## Plasmodium falciparum PDEbeta, Dual 3',5'-cyclic-AMP and -GMP phosphodiesterase beta

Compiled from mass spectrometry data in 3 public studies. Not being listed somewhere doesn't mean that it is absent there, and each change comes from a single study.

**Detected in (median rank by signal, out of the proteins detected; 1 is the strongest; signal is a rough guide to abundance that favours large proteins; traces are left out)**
• gametocytes	rank 660 of 4300 (1 study)
• cultured cells	rank 2100 of 3800 (2 studies, 1500 to 2700)
• asexual blood stage (Plasmodium falciparum with Homo sapiens)	rank 4000 of 5900 (1 study)